## Effect of RNase treatment on the FUS P525L interactome in human induced pluripotent stem cells

FUS P525L is an ALS-linked mutation that disrupts the nuclear localization signal of this RNA-binding protein. Lysates of mutant iPSCs were either treated with RNase or left untreated before immunoprecipitation with an anti-FUS antibody, to separate RNA-dependent from RNA-independent partners.

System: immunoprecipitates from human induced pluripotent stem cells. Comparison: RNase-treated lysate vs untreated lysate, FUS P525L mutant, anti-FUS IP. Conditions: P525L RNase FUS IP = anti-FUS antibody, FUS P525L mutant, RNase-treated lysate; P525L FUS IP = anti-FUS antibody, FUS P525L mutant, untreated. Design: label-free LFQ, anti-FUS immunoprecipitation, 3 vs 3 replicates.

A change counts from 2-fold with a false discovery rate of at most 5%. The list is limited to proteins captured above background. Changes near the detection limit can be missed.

Of 505 proteins compared, 3 were higher and 34 lower in “P525L RNase FUS IP” than in “P525L FUS IP”.

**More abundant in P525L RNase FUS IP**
gene name	accession	description	fold	same direction in
H2BC4	P62807	Histone H2B type 1-C/E/F/G/I	6.1-fold	3/3

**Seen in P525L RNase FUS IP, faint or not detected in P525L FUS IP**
gene	accession	protein name	replicates detected
YWHAQ	P27348	14-3-3 protein theta	3/3
EIF4G1	Q04637	Eukaryotic translation initiation factor 4 gamma 1	3/3

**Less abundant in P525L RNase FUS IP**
symbol	protein id	name	fold	same direction in
HNRNPAB	Q99729	Heterogeneous nuclear ribonucleoprotein A/B	21-fold	3/3
HNRNPDL	O14979	Heterogeneous nuclear ribonucleoprotein D-like	14-fold	2/2
L1TD1	Q5T7N2	LINE-1 type transposase domain-containing protein 1	9.7-fold	3/3
ILF2	Q12905	Interleukin enhancer-binding factor 2	6.7-fold	3/3
HNRNPH3	P31942	Heterogeneous nuclear ribonucleoprotein H3	5.6-fold	3/3
HNRNPUL1	Q9BUJ2	Heterogeneous nuclear ribonucleoprotein U-like protein 1	4.9-fold	3/3
HNRNPA1/HNRNPA1L2	P09651	Heterogeneous nuclear ribonucleoprotein A1	4.6-fold	3/3
ILF3	Q12906	Interleukin enhancer-binding factor 3	4.1-fold	3/3
HNRNPA2B1	P22626	Heterogeneous nuclear ribonucleoproteins A2/B1	3.9-fold	3/3
TARDBP	Q13148	TAR DNA-binding protein 43	3.6-fold	3/3
HNRNPK	P61978	Heterogeneous nuclear ribonucleoprotein K	2-fold	3/3

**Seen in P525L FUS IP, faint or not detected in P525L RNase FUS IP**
symbol	accession	protein	replicates detected
RALY	Q9UKM9	RNA-binding protein Raly	3/3
HNRNPD	Q14103	Heterogeneous nuclear ribonucleoprotein D0	3/3
SF3B3	Q15393	Splicing factor 3B subunit 3	3/3
SNRPA	P09012	U1 small nuclear ribonucleoprotein A	3/3
EFTUD2	Q15029	116 kDa U5 small nuclear ribonucleoprotein component	3/3
PTBP1	P26599	Polypyrimidine tract-binding protein 1	3/3
PRPF19	Q9UMS4	Pre-mRNA-processing factor 19	3/3
MOV10	Q9HCE1	Helicase MOV-10	3/3
ACTN1	P12814	Alpha-actinin-1	3/3
SF3B5	Q9BWJ5	Splicing factor 3B subunit 5	3/3
AHCY	P23526	Adenosylhomocysteinase	3/3
MYO18A	Q92614	Unconventional myosin-XVIIIa	3/3
PCBP2/PCBP3	Q15366	Poly(rC)-binding protein 2	3/3
CAPZA2	P47755	F-actin-capping protein subunit alpha-2	3/3
RPS29	P62273	Small ribosomal subunit protein uS14	3/3
ZCCHC3	Q9NUD5	Zinc finger CCHC domain-containing protein 3	3/3
SYNCRIP	O60506	Heterogeneous nuclear ribonucleoprotein Q	3/3
AQR	O60306	RNA helicase aquarius	3/3
ACTR2	P61160	Actin-related protein 2	3/3
HNRNPLL	Q8WVV9	Heterogeneous nuclear ribonucleoprotein L-like	3/3
ESRP1	Q6NXG1	Epithelial splicing regulatory protein 1	3/3
U2AF1	Q01081	Splicing factor U2AF 35 kDa subunit	3/3
ACTR3	P61158	Actin-related protein 3	3/3

HNRNPAB, HNRNPDL and L1TD1 show the largest measured drops after RNase treatment. TDP-43 and several other hnRNPs also fall, and RALY, HNRNPD and PTBP1 are not detected after digestion. The rise in histone H2B may reflect chromatin released by RNA digestion and not specific binding to FUS.